Bos taurus alpha-1,2-Mannosidase (MAN1A1)

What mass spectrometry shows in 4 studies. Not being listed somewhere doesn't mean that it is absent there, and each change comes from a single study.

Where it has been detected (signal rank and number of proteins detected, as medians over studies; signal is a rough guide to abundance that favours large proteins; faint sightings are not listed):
myoblasts | #1500 of 4800 (1 study)
granulosa cells | #1400 of 4100 (1 study)
vitreous humor | #780 of 1200 (1 study)

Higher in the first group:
injury plus cytokines vs untreated, in culture medium of knee articular cartilage explants from 1-2-week-old calves: 1.9-fold (n=3)